# CTHT_0007080 Ribonucleoside-diphosphate reductase, Chaetomium thermophilum

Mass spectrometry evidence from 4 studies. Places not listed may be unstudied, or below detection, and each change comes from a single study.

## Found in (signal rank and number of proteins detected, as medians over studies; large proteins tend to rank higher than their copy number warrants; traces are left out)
* mycelium [rank 490 of 3700 (1 study)]
* cultured cells [rank 680 of 5000 (1 study)]

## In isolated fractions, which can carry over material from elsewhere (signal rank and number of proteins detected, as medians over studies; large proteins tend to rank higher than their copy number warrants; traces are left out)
* cultured cells, high-molecular-weight SEC fractions [rank 250 of 3000 (1 study)]

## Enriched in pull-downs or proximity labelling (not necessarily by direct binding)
* SND3-TwinStrep/CCDC47-FLAG pull-down vs wild-type control pull-down, both in the ribosome-pellet fraction [ribosome-pellet fraction of anti-FLAG pull-downs from Chaetomium thermophilum membranes]: quantified only in SND3/CCDC47 pellet (n=4)